Mus musculus Ranbp6, Ran-binding protein 6

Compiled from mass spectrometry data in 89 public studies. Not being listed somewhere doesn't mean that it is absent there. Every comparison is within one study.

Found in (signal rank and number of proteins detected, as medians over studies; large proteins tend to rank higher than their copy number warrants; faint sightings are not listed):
- embryo head	no. 1600 of 7400 (1 study)
- thalamus	no. 2700 of 8800 (1 study)
- cortical neurons (Mus musculus with West Nile virus)	no. 2000 of 4800 (1 study)
- cultured hippocampal neurons	no. 2000 of 4400 (1 study)
- primary neurons	no. 3300 of 9200 (1 study)
- mixed forebrain culture	no. 2000 of 3300 (1 study)
- hippocampal neurons	no. 3100 of 8000 (1 study)
- cortical neurons	no. 2700 of 5500 (4 studies, 1700 to 3100)
- prefrontal cortex	no. 2900 of 6300 (2 studies, 2800 to 3000)
- retina	no. 3300 of 7500 (2 studies, 1500 to 5100)
- corpus callosum	no. 2900 of 5100 (2 studies, 2200 to 3500)
- hippocampus	no. 3200 of 6300 (12 studies, middle half 2800 to 4100)
- brain	no. 3300 of 6600 (17 studies, middle half 2300 to 3900)
- CLU177 cells	no. 2600 of 4100 (1 study)
- neocortex	no. 3100 of 5100 (1 study)
- striatum	no. 3600 of 6500 (5 studies, 2400 to 4100)
- MIN6 cells	no. 4200 of 8300 (1 study)
- femur	no. 3700 of 6200 (1 study)
- pelvis	no. 3600 of 6100 (1 study)
- dorsal root ganglion	no. 4200 of 7900 (3 studies, 3600 to 5200)
- pancreatic islets	no. 4300 of 8500 (2 studies, 3500 to 5100)
- frontal cortex	no. 3500 of 5400 (2 studies, 2800 to 4200)
- midbrain	no. 3400 of 5100 (1 study)
- cerebral cortex	no. 3900 of 6700 (8 studies, middle half 2800 to 4500)
- hypothalamus	no. 3800 of 6300 (3 studies, 2100 to 4400)
- forearm bone	no. 3900 of 6400 (1 study)
- embryonic fibroblasts	no. 4800 of 8800 (3 studies, 2400 to 5600)
- cerebellum	no. 4300 of 6600 (3 studies, 2700 to 4400)
- subcutaneous adipose tissue	no. 4900 of 8700 (1 study)
- visceral adipose tissue	no. 5100 of 8700 (1 study)
- anterior presomitic mesoderm	no. 4800 of 7500 (1 study)
- liver	no. 4900 of 7900 (3 studies, 2500 to 5700)
- NIH-3T3 cells	no. 4600 of 6800 (1 study)
- kidney tubules	no. 4500 of 6600 (1 study)
- kidney	no. 5800 of 11000 (1 study)
- cortex	no. 4600 of 6700 (1 study)
- somites	no. 5000 of 7500 (1 study)
- B16-F10 cells	no. 5100 of 7400 (1 study)
- glomeruli	no. 6600 of 9700 (1 study)

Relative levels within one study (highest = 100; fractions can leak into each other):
- brain 100, liver 34, kidney 32

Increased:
- high-fat diet vs normal chow diet — interscapular brown adipose tissue of mice — 1.3-fold (n=4)
- 32 °C vs 37 °C, both in 350 mOsm/l medium — quiescent primary lung fibroblasts from mice, grown to confluence in culture — 1.7-fold (n=2)
- beta-cell Vps41 knockout vs floxed control — pancreatic islets of female mice — 1.5-fold (n=3)

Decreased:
- Myc knockout vs control — splenic follicular B cells from mice, sorted and activated in culture with anti-IgM and IL-4 for 24 h — 1.7-fold (n=3)
- 4 weeks vs 1 week of age — brain of C57BL/6J mice — 1.6-fold (n=9)
- medium from Atg7 knockout adipocytes vs medium from wild type adipocytes, both on high-fat diet — medium conditioned for 24 h by gonadal white adipose tissue adipocytes from high-fat-diet-fed mice — 2-fold (n=4)
- hepatocyte Tsc1 knockout with RagA GTP vs wild type — livers of adult female mice after 24 h fasting — 1.4-fold (n=4)
- zygotene vs leptotene spermatocytes — sorted male germ cells from mouse testis — 1.9-fold (n=3)

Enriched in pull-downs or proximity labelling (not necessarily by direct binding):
- anti-Gαo immunoprecipitate (GDP-treated lysate) vs control IgG immunoprecipitate — immunoprecipitates from adult mouse brain lysates — quantified only in Gαo GDP (n=3)

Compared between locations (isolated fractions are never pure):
- kidney vs brain — Mus musculus — 3.2-fold lower (n=2)
- liver vs brain — Mus musculus — 3-fold lower (n=2)